# Streptomyces coelicolor SCO4678 – HTH cro/C1-type domain-containing protein

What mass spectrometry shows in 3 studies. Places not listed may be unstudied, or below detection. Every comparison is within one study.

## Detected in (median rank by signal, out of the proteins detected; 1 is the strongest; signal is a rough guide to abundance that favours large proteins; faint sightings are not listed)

cultured cells [#1000 of 1900 (2 studies, 950 to 1100)]

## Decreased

M1152 vs M145 at 33 h after inoculation [mycelium of Streptomyces coelicolor M1152 from batch fermentations vs mycelium of Streptomyces coelicolor M145 from batch fermentations]: quantified only in M145 33 h (n=3)
strain 2H1A vs wild type [Streptomyces coelicolor colonies grown on SFM agar]: 1.7-fold (n=3)
strain 2H1I vs wild type [Streptomyces coelicolor colonies grown on SFM agar]: 5.6-fold (n=3)
strain 8H1B vs wild type [Streptomyces coelicolor colonies grown on SFM agar]: 3.3-fold (n=3)
strain 9H1A vs wild type [Streptomyces coelicolor colonies grown on SFM agar]: quantified only in Wild type (n=3)
strain 9H1B vs wild type [Streptomyces coelicolor colonies grown on SFM agar]: 3.4-fold (n=3)